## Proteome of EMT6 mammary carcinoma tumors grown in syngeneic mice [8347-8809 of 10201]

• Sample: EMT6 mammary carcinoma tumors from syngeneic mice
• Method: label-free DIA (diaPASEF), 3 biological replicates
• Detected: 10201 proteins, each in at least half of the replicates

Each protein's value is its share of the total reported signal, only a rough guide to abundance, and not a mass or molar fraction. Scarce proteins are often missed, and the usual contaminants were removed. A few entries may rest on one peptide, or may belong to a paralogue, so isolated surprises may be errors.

Gtse1 [Q8R080]: 2.5 ppm; Atp23 [Q9CWQ3]: 2.5 ppm; Il1r2 [P27931]: 2.5 ppm; Cdc20 [Q9JJ66]: 2.5 ppm; Tent2 [Q91YI6]: 2.5 ppm; Tbc1d32 [Q3URV1]: 2.5 ppm; Dtwd2 [Q9D0U1]: 2.5 ppm; Myh1 [Q5SX40]: 2.5 ppm; Col28a1 [Q2UY11]: 2.5 ppm; Rxra [P28700]: 2.5 ppm; Plekhn1 [Q8C886]: 2.5 ppm; Q8R3Y5 (Uncharacterized protein C19orf47 homolog): 2.5 ppm; Mbp [P04370]: 2.5 ppm; Tmem39a [Q9CYC3]: 2.5 ppm; Rad17 [Q6NXW6]: 2.5 ppm; Traf3 [Q60803]: 2.5 ppm; Pgm5 [Q8BZF8]: 2.5 ppm; Plekhh1 [Q80TI1]: 2.5 ppm; Nudt17 [Q9CWD3]: 2.5 ppm; Sh3bp5 [Q9Z131]: 2.5 ppm; Klf4 [Q60793]: 2.5 ppm; Fam193a [Q8CGI1]: 2.5 ppm.
Npr2 [Q6VVW5]: 2.5 ppm; Ikbke [Q9R0T8]: 2.5 ppm; Zbed3 [Q9D0L1]: 2.5 ppm; Nr2f1 [Q60632]: 2.5 ppm; Aptx [Q7TQC5]: 2.5 ppm; Foxo3 [Q9WVH4]: 2.5 ppm; Ifitm1 [Q9D103]: 2.5 ppm; Ercc1 [P07903]: 2.5 ppm; Znf503 [Q7TMA2]: 2.5 ppm; Pam [P97467]: 2.5 ppm; Slc38a9 [Q8BGD6]: 2.5 ppm; Fars2 [Q99M01]: 2.5 ppm; Elf1 [Q60775]: 2.5 ppm; Sirt4 [Q8R216]: 2.5 ppm; Proser1 [Q5PRE5]: 2.5 ppm; Art3 [Q8R2G4]: 2.5 ppm; Kmt2a [P55200]: 2.4 ppm; Ccbe1 [Q3MI99]: 2.4 ppm; Prkrip1 [Q9CWV6]: 2.4 ppm; Tbc1d7 [Q9D0K0]: 2.4 ppm; Gtf2ird1 [Q9JI57]: 2.4 ppm; Ap3b2 [Q9JME5]: 2.4 ppm.
Gpank1 [Q61858]: 2.4 ppm; Ccn5 [Q9Z0G4]: 2.4 ppm; Ubn2 [Q80WC1]: 2.4 ppm; Lipt2 [Q9D009]: 2.4 ppm; Pomk [Q3TUA9]: 2.4 ppm; Chdh [Q8BJ64]: 2.4 ppm; Tpk1 [Q9R0M5]: 2.4 ppm; Atf1 [P81269]: 2.4 ppm; Fam110a [Q8R184]: 2.4 ppm; Ropn1l [Q9EQ00]: 2.4 ppm; Gcnt4 [E9Q649]: 2.4 ppm; Map4k1 [P70218]: 2.4 ppm; Gnaz [O70443]: 2.4 ppm; Eef2kmt [Q3UZW7]: 2.4 ppm; Adamtsl4 [Q80T21]: 2.4 ppm; Topors [Q80Z37]: 2.4 ppm; Sirt7 [Q8BKJ9]: 2.4 ppm; Tmem164 [Q6PHN7]: 2.4 ppm; Bmal1 [Q9WTL8]: 2.4 ppm; Spred2 [Q924S7]: 2.4 ppm; Bltp1 [A2AAE1]: 2.4 ppm; Gimap1 [P70224]: 2.4 ppm.
Fhip1a [Q505K2]: 2.4 ppm; Klhl2 [Q8JZP3]: 2.4 ppm; Mad2l2 [Q9D752]: 2.4 ppm; Clstn1 [Q9EPL2]: 2.4 ppm; Pmm1 [O35621]: 2.4 ppm; Ralgapa2 [A3KGS3]: 2.4 ppm; Ppp1r35 [Q9D8C8]: 2.4 ppm; Msrb2 [Q78J03]: 2.4 ppm; Dnajb9 [Q9QYI6]: 2.4 ppm; Mdfic [Q8BX65]: 2.4 ppm; Hbegf [Q06186]: 2.4 ppm; Gpr34 [Q9R1K6]: 2.4 ppm; Lyplal1 [Q3UFF7]: 2.4 ppm; Fastkd3 [Q8BSN9]: 2.4 ppm; Mysm1 [Q69Z66]: 2.4 ppm; Nudt1 [P53368]: 2.4 ppm; Gypa [P14220]: 2.4 ppm; Ofd1 [Q80Z25]: 2.4 ppm; Arhgap28 [Q8BN58]: 2.4 ppm; Mfap3 [Q922T2]: 2.4 ppm; Obi1 [Q8K2Y0]: 2.4 ppm; Brms1 [Q99N20]: 2.4 ppm.
Ngrn [Q99KS2]: 2.4 ppm; Spry4 [Q9WTP2]: 2.4 ppm; Dnajc22 [Q8CHS2]: 2.4 ppm; Pde8a [O88502]: 2.4 ppm; Ophn1 [Q99J31]: 2.4 ppm; Bclaf3 [A2AG58]: 2.4 ppm; Neo1 [P97798]: 2.4 ppm; Ssc5d [Q8BV57]: 2.4 ppm; Gpn2 [Q8VEJ1]: 2.4 ppm; Arvcf [P98203]: 2.4 ppm; Klf3 [Q60980]: 2.4 ppm; Fzd6 [Q61089]: 2.4 ppm; Abcd2 [Q61285]: 2.4 ppm; Stk17b [Q8BG48]: 2.4 ppm; Ska3 [Q8C263]: 2.4 ppm; Cd86 [P42082]: 2.4 ppm; Mertk [Q60805]: 2.4 ppm; Spint1 [Q9R097]: 2.4 ppm; Itgb3bp [Q9CQ82]: 2.4 ppm; Tsr3 [Q5HZH2]: 2.4 ppm; Tma7 [Q8K003]: 2.4 ppm; Noct [O35710]: 2.4 ppm.
Cd302 [Q9DCG2]: 2.4 ppm; Cth [Q8VCN5]: 2.4 ppm; Cercam [A3KGW5]: 2.4 ppm; Pbx1 [P41778]: 2.4 ppm; Hmgn5 [Q9JL35]: 2.4 ppm; Tmem184c [Q3TPR7]: 2.4 ppm; Uvssa [Q9D479]: 2.4 ppm; Per1 [O35973]: 2.4 ppm; Samtor [Q8BXK4]: 2.3 ppm; Blzf1 [Q8R2X8]: 2.3 ppm; Gab1 [Q9QYY0]: 2.3 ppm; Als2cl [Q60I26]: 2.3 ppm; Il13ra1 [O09030]: 2.3 ppm; Dnal1 [Q05A62]: 2.3 ppm; Mindy4 [Q3UQI9]: 2.3 ppm; Enc1 [O35709]: 2.3 ppm; Hrh1 [P70174]: 2.3 ppm; Sbf2 [E9PXF8]: 2.3 ppm; Dhx34 [Q9DBV3]: 2.3 ppm; Med29 [Q9DB91]: 2.3 ppm; Bcl2l11 [O54918]: 2.3 ppm; Neurl4 [Q5NCX5]: 2.3 ppm.
Tmem120b [Q3TA38]: 2.3 ppm; Calcrl [Q9R1W5]: 2.3 ppm; Lims2 [Q91XD2]: 2.3 ppm; St3gal6 [Q8VIB3]: 2.3 ppm; Mtus1 [Q5HZI1]: 2.3 ppm; Znf260 [Q62513]: 2.3 ppm; Lrrc17 [Q9CXD9]: 2.3 ppm; Hdac4 [Q6NZM9]: 2.3 ppm; Mcrip2 [Q9CQB2]: 2.3 ppm; Esco1 [Q69Z69]: 2.3 ppm; Ecm2 [Q5FW85]: 2.3 ppm; Nfkbia [Q9Z1E3]: 2.3 ppm; Slc31a2 [Q9CPU9]: 2.3 ppm; Grap2 [O89100]: 2.3 ppm; Abtb3 [Q6GQW0]: 2.3 ppm; Foxred2 [Q3USW5]: 2.3 ppm; Coro2a [Q8C0P5]: 2.3 ppm; Tfpi [O54819]: 2.3 ppm; Alkbh1 [P0CB42]: 2.3 ppm; Kel [Q9EQF2]: 2.3 ppm; Znf609 [Q8BZ47]: 2.3 ppm; Lrp2 [A2ARV4]: 2.3 ppm.
Hjurp [Q6PG16]: 2.3 ppm; Togaram1 [Q6A070]: 2.3 ppm; Znf652 [Q5DU09]: 2.3 ppm; Fam83d [Q9D7I8]: 2.3 ppm; Pet100 [P0DJE0]: 2.3 ppm; Ugcg [O88693]: 2.3 ppm; Mettl25 [Q6NXH8]: 2.3 ppm; Rnf135 [Q9CWS1]: 2.3 ppm; Snrnp27 [Q8K194]: 2.3 ppm; Abhd18 [Q8C1A9]: 2.3 ppm; Mrpl33 [Q9CQP0]: 2.3 ppm; Tnfrsf26 [P83626]: 2.3 ppm; Faah [O08914]: 2.3 ppm; Epc1 [Q8C9X6]: 2.3 ppm; Tnfrsf1b [P25119]: 2.3 ppm; Phf20l1 [Q8CCJ9]: 2.3 ppm; Bbs2 [Q9CWF6]: 2.3 ppm; Tnik [P83510]: 2.3 ppm; Ncoa7 [Q6DFV7]: 2.3 ppm; Myorg [Q69ZQ1]: 2.3 ppm; Moxd1 [Q9CXI3]: 2.3 ppm; Cenpn [Q9CZW2]: 2.3 ppm.
Klhl18 [E9Q4F2]: 2.3 ppm; Map2 [P20357]: 2.3 ppm; Rnaseh2c [Q9CQ18]: 2.3 ppm; Abl2 [Q4JIM5]: 2.3 ppm; Znf608 [Q56A10]: 2.3 ppm; Usp18 [Q9WTV6]: 2.2 ppm; Cdca5 [Q9CPY3]: 2.2 ppm; Gas1 [Q01721]: 2.2 ppm; Dstyk [Q6XUX1]: 2.2 ppm; Gdf15 [Q9Z0J7]: 2.2 ppm; Prkar1b [P12849]: 2.2 ppm; Fbxl4 [Q8BH70]: 2.2 ppm; Sdk1 [Q3UH53]: 2.2 ppm; Magi1 [Q6RHR9]: 2.2 ppm; Rad51 [Q08297]: 2.2 ppm; Itpkc [Q7TS72]: 2.2 ppm; Nat9 [Q3UG98]: 2.2 ppm; Bfar [Q8R079]: 2.2 ppm; Ibtk [Q6ZPR6]: 2.2 ppm; Lin37 [Q9D8N6]: 2.2 ppm; Cript [O70333]: 2.2 ppm; Vps54 [Q5SPW0]: 2.2 ppm.
Dmxl2 [Q8BPN8]: 2.2 ppm; Llgl2 [Q3TJ91]: 2.2 ppm; Crybg3 [Q80W49]: 2.2 ppm; Cplx2 [P84086]: 2.2 ppm; Dcun1d3 [Q8K0V2]: 2.2 ppm; Ifnar1 [P33896]: 2.2 ppm; Bap1 [Q99PU7]: 2.2 ppm; Kif20b [Q80WE4]: 2.2 ppm; Haghl [Q9DB32]: 2.2 ppm; Rcsd1 [Q3UZA1]: 2.2 ppm; Gk5 [Q8BX05]: 2.2 ppm; Snx19 [Q6P4T1]: 2.2 ppm; Dus1l [Q8C2P3]: 2.2 ppm; Cuedc1 [Q8R3V6]: 2.2 ppm; Fhip1b [Q3U2I3]: 2.2 ppm; Slc25a35 [Q5SWT3]: 2.2 ppm; Wdcp [Q6NV72]: 2.2 ppm; Mrgprf [Q8VCJ6]: 2.2 ppm; Erg [P81270]: 2.2 ppm; Kdm6a [O70546]: 2.2 ppm; Tlr5 [Q9JLF7]: 2.2 ppm; Parp8 [Q3UD82]: 2.2 ppm.
Il18bp [Q9Z0M9]: 2.2 ppm; Tesk1 [O70146]: 2.2 ppm; Spry2 [Q9QXV8]: 2.2 ppm; Irak3 [Q8K4B2]: 2.2 ppm; Robo2 [Q7TPD3]: 2.2 ppm; Sypl2 [O89104]: 2.2 ppm; Phf11a [Q8BVM9]: 2.2 ppm; Metrnl [Q8VE43]: 2.2 ppm; Tp53bp2 [Q8CG79]: 2.2 ppm; Rad51b [O35719]: 2.2 ppm; Vps9d1 [Q8C190]: 2.2 ppm; Snx10 [Q9CWT3]: 2.2 ppm; Sfxn4 [Q925N1]: 2.2 ppm; Ift70b [Q9CY00]: 2.2 ppm; Klhl12 [Q8BZM0]: 2.2 ppm; Aff4 [Q9ESC8]: 2.2 ppm; Gtpbp6 [Q3U6U5]: 2.2 ppm; Synpo2 [Q91YE8]: 2.2 ppm; Pkmyt1 [Q9ESG9]: 2.2 ppm; Ppip5k1 [A2ARP1]: 2.2 ppm; Znf281 [Q99LI5]: 2.2 ppm; Eepd1 [Q3TGW2]: 2.2 ppm.
Bcl9 [Q9D219]: 2.2 ppm; Slc5a5 [Q99PN0]: 2.2 ppm; Tnfrsf1a [P25118]: 2.2 ppm; Uri1 [Q3TLD5]: 2.2 ppm; Tnfrsf14 [Q80WM9]: 2.2 ppm; Fam241a [Q9CZL2]: 2.2 ppm; Crtc2 [Q3U182]: 2.2 ppm; Ptov1 [Q91VU8]: 2.2 ppm; Khdrbs3 [Q9R226]: 2.2 ppm; Plekhm1 [Q7TSI1]: 2.2 ppm; Abca5 [Q8K448]: 2.2 ppm; Hdac5 [Q9Z2V6]: 2.2 ppm; Q8C708 (Transmembrane protein C16orf54 homolog): 2.2 ppm; Taf10 [Q8K0H5]: 2.2 ppm; Kics2 [Q6P1I3]: 2.2 ppm; Caap1 [Q8VDY9]: 2.1 ppm; Cd248 [Q91V98]: 2.1 ppm; Tmem62 [Q8BXJ9]: 2.1 ppm; Casp4 [P70343]: 2.1 ppm; Serpinb5 [P70124]: 2.1 ppm; Klhl36 [Q8R124]: 2.1 ppm; Klf6 [O08584]: 2.1 ppm.
Klf12 [O35738]: 2.1 ppm; Ighmbp2 [P40694]: 2.1 ppm; Hmbox1 [Q8BJA3]: 2.1 ppm; Med26 [Q7TN02]: 2.1 ppm; Gmeb1 [Q9JL60]: 2.1 ppm; Ceacam10 [Q61400]: 2.1 ppm; Fyb1 [O35601]: 2.1 ppm; Brip1 [Q5SXJ3]: 2.1 ppm; Piga [Q64323]: 2.1 ppm; Znf428 [Q8C1M2]: 2.1 ppm; Tnip2 [Q99JG7]: 2.1 ppm; Galnt12 [Q8BGT9]: 2.1 ppm; Jade3 [Q6IE82]: 2.1 ppm; F2r [P30558]: 2.1 ppm; Bard1 [O70445]: 2.1 ppm; Ift81 [O35594]: 2.1 ppm; Jade1 [Q6ZPI0]: 2.1 ppm; Enkd1 [Q7TSV9]: 2.1 ppm; Osbpl6 [Q8BXR9]: 2.1 ppm; Trmt10a [Q8C1Z8]: 2.1 ppm; Mafb [P54841]: 2.1 ppm; Cep290 [Q6A078]: 2.1 ppm.
Slc11a1 [P41251]: 2.1 ppm; Q80X32 (UPF0461 protein C5orf24 homolog): 2.1 ppm; Ptrh1 [Q8BW00]: 2.1 ppm; Arl13b [Q640N2]: 2.1 ppm; Lnx2 [Q91XL2]: 2.1 ppm; Lpar2 [Q9JL06]: 2.1 ppm; Chchd1 [Q9CQA6]: 2.1 ppm; Mnd1 [Q8K396]: 2.1 ppm; Zmat5 [Q9CQR5]: 2.1 ppm; Igf1 [P05017]: 2.1 ppm; Ezh1 [P70351]: 2.1 ppm; Efcab7 [Q8VDY4]: 2.1 ppm; Hnf1a [P22361]: 2.1 ppm; Zbtb44 [Q8R0A2]: 2.1 ppm; Tmem186 [Q9CR76]: 2.1 ppm; Atp13a2 [Q9CTG6]: 2.1 ppm; Ccdc85c [E9Q6B2]: 2.1 ppm; Agap2 [Q3UHD9]: 2.1 ppm; Traf5 [P70191]: 2.1 ppm; Ahi1 [Q8K3E5]: 2.1 ppm; Zdhhc14 [Q8BQQ1]: 2.1 ppm; Gtf2h1 [Q9DBA9]: 2.1 ppm.
Slc35d1 [A2AKQ0]: 2.1 ppm; Rnf115 [Q9D0C1]: 2.1 ppm; Snca [O55042]: 2.1 ppm; Stbd1 [Q8C7E7]: 2.1 ppm; Tspan2 [Q922J6]: 2.1 ppm; Appbp2 [Q9DAX9]: 2.1 ppm; Rcor2 [Q8C796]: 2.1 ppm; Ttc8 [Q8VD72]: 2.1 ppm; Bad [Q61337]: 2.1 ppm; Cgref1 [Q8R1U2]: 2.1 ppm; Kif14 [L0N7N1]: 2.1 ppm; Ptpro [E9Q612]: 2.1 ppm; Cma1 [P21844]: 2.1 ppm; Irf2 [P23906]: 2.1 ppm; Zdhhc18 [Q5Y5T2]: 2.1 ppm; Dnajc30 [P59041]: 2.1 ppm; Epc2 [Q8C0I4]: 2.1 ppm; Lyz1 [P17897]: 2.1 ppm; Ino80b [Q99PT3]: 2.1 ppm; Cd59a [O55186]: 2.1 ppm; Csgalnact1 [Q8BJQ9]: 2.1 ppm; Lck [P06240]: 2.1 ppm.
Leng1 [Q9DB98]: 2.1 ppm; Col6a5 [A6H584]: 2.1 ppm; Nckap5l [Q6GQX2]: 2.1 ppm; Nacc2 [Q9DCM7]: 2.1 ppm; Lrrc32 [G3XA59]: 2.1 ppm; Nus1 [Q99LJ8]: 2.1 ppm; Itgb2l [Q3UV74]: 2.1 ppm; Grtp1 [Q9D3N8]: 2.1 ppm; Acan [Q61282]: 2.1 ppm; Mcph1 [Q7TT79]: 2.1 ppm; Nlrp4e [Q66X19]: 2 ppm; Flywch1 [Q8CI03]: 2 ppm; Klhdc10 [Q6PAR0]: 2 ppm; Tti2 [Q8BGV4]: 2 ppm; Pigm [Q8C2R7]: 2 ppm; Ift20 [Q61025]: 2 ppm; Kctd13 [Q8BGV7]: 2 ppm; Txnl4b [Q8BUH1]: 2 ppm; Ttc14 [Q9CSP9]: 2 ppm; Eif4enif1 [Q9EST3]: 2 ppm; Pomgnt2 [Q8BW41]: 2 ppm; Aldh1a3 [Q9JHW9]: 2 ppm.
Zfand3 [Q497H0]: 2 ppm; Atxn7l3 [A2AWT3]: 2 ppm; Rfesd [Q8K2P6]: 2 ppm; Lag3 [Q61790]: 2 ppm; Clcn6 [O35454]: 2 ppm; Elof1 [P60003]: 2 ppm; Magi3 [Q9EQJ9]: 2 ppm; Alkbh7 [Q9D6Z0]: 2 ppm; Rnf5 [O35445]: 2 ppm; Inhba [Q04998]: 2 ppm; Spata13 [Q5DU57]: 2 ppm; Zbtb1 [Q91VL9]: 2 ppm; Anapc11 [Q9CPX9]: 2 ppm; Ksr2 [Q3UVC0]: 2 ppm; Znf8 [Q8BGV5]: 2 ppm; Ankrd49 [Q8VE42]: 2 ppm; Simc1 [E9Q6E9]: 2 ppm; Pi16 [Q9ET66]: 2 ppm; Lpl [P11152]: 2 ppm; Usp43 [Q8BUM9]: 2 ppm; Tnfaip3 [Q60769]: 2 ppm; Ednrb [P48302]: 2 ppm.
Gas2l1 [Q8JZP9]: 2 ppm; Fam171a2 [A2A699]: 2 ppm; Tmem248 [Q3TBN1]: 2 ppm; Zbtb45 [Q52KG4]: 2 ppm; Nr2c1 [Q505F1]: 2 ppm; Polr1h [Q791N7]: 2 ppm; Znf24 [Q91VN1]: 2 ppm; Trpm7 [Q923J1]: 2 ppm; Jaml [Q80UL9]: 2 ppm; Lrrk1 [Q3UHC2]: 2 ppm; Mier2 [Q3U3N0]: 2 ppm; Mamdc2 [Q8CG85]: 2 ppm; Tnfsf9 [P41274]: 2 ppm; Znf143 [O70230]: 2 ppm; Rhou [Q9EQT3]: 2 ppm; Ncoa1 [P70365]: 2 ppm; Jam3 [Q9D8B7]: 2 ppm; Ms4a6d [Q99N07]: 2 ppm; Mtmr4 [Q91XS1]: 2 ppm; Usp22 [Q5DU02]: 2 ppm; Pid1 [Q3UBG2]: 2 ppm; Paip2b [Q91W45]: 2 ppm.
Fmc1 [Q9CR13]: 2 ppm; Alkbh2 [Q6P6J4]: 2 ppm; Kifc3 [O35231]: 2 ppm; Rc3h2 [P0C090]: 2 ppm; Myzap [Q3UIJ9]: 2 ppm; Zcrb1 [Q9CZ96]: 2 ppm; Syp [Q62277]: 2 ppm; Arhgap24 [Q8C4V1]: 2 ppm; Mapk13 [Q9Z1B7]: 2 ppm; Nova2 [A0A1W2P872]: 2 ppm; Sdhaf4 [Q8BTE0]: 2 ppm; Nek4 [Q9Z1J2]: 2 ppm; Znf394 [Q9Z1D9]: 2 ppm; Slc44a3 [Q921V7]: 2 ppm; Tfeb [Q9R210]: 2 ppm; Lrrc58 [Q3UGP9]: 2 ppm; Fgl1 [Q71KU9]: 2 ppm; Mastl [Q8C0P0]: 2 ppm; Abca7 [Q91V24]: 2 ppm; Pex2 [P55098]: 2 ppm; Asxl2 [Q8BZ32]: 2 ppm; Matcap2 [Q7TQE7]: 1.9 ppm.
Homer1 [Q9Z2Y3]: 1.9 ppm; Idnk [Q8R0J8]: 1.9 ppm; Ddb2 [Q99J79]: 1.9 ppm; Nefl [P08551]: 1.9 ppm; Hid1 [Q8R1F6]: 1.9 ppm; Clspn [Q80YR7]: 1.9 ppm; Mapda [Q80SY6]: 1.9 ppm; Brca2 [P97929]: 1.9 ppm; Cerk [Q8K4Q7]: 1.9 ppm; Syde1 [Q9DBZ9]: 1.9 ppm; Dtx4 [Q6PDK8]: 1.9 ppm; Ggt1 [Q60928]: 1.9 ppm; Slc9a8 [Q8R4D1]: 1.9 ppm; Sox9 [Q04887]: 1.9 ppm; Snapc1 [Q8K0S9]: 1.9 ppm; Mex3b [Q69Z36]: 1.9 ppm; Armc9 [Q9D2I5]: 1.9 ppm; E2f3 [O35261]: 1.9 ppm; Prkch [P23298]: 1.9 ppm; Pkn3 [Q8K045]: 1.9 ppm; Sema4g [Q9WUH7]: 1.9 ppm; Dusp6 [Q9DBB1]: 1.9 ppm.
Col6a6 [Q8C6K9]: 1.9 ppm; Adgrg1 [Q8K209]: 1.9 ppm; Itpripl1 [A2ASA8]: 1.9 ppm; Txndc16 [Q7TN22]: 1.9 ppm; B9d2 [Q3UK10]: 1.9 ppm; Arhgap21 [Q6DFV3]: 1.9 ppm; Gemin7 [Q9CWY4]: 1.9 ppm; Cmtr2 [Q8BWQ4]: 1.9 ppm; Fbxo33 [Q8VE08]: 1.9 ppm; Cep44 [Q5HZK1]: 1.9 ppm; Maf1 [Q9D0U6]: 1.9 ppm; Ulk3 [Q3U3Q1]: 1.9 ppm; Mcf2l [Q64096]: 1.9 ppm; Tmem175 [Q9CXY1]: 1.9 ppm; Q8BGC1 (UPF0489 protein C5orf22 homolog): 1.9 ppm; Kif26b [Q7TNC6]: 1.9 ppm; Senp5 [Q6NXL6]: 1.9 ppm; Pard6g [Q9JK84]: 1.9 ppm; Gdpgp1 [Q3TLS3]: 1.9 ppm; Cd3e [P22646]: 1.9 ppm; Ryr3 [A2AGL3]: 1.9 ppm; Znf280c [Q6P3Y5]: 1.9 ppm.
Bhlhe40 [O35185]: 1.9 ppm.